## GBA2, Non-lysosomal glucosylceramidase, Gallus gallus

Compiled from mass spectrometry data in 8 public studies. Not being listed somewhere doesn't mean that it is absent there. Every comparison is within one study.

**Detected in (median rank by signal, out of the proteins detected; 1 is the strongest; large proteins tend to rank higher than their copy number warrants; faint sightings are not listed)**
liver | no. 1800 of 5300 (1 study)
brain | no. 3400 of 6300 (1 study)
bursa of Fabricius (Gallus gallus with Reticuloendotheliosis virus) | no. 3300 of 5600 (1 study)
midbrain | no. 3400 of 5800 (1 study)
DT40 cells | no. 3300 of 5100 (2 studies, 2900 to 3700)

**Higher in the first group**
chondrogenic micromass cultures from chicken embryonic limb bud chondroprogenitor cells | day 15 vs day 1 of chondrogenic culture | 1.6-fold (n=3)

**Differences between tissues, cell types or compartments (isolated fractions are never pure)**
Gallus gallus embryo cells | migrasomes (collagen) vs cell body | 1.4-fold higher (n=3)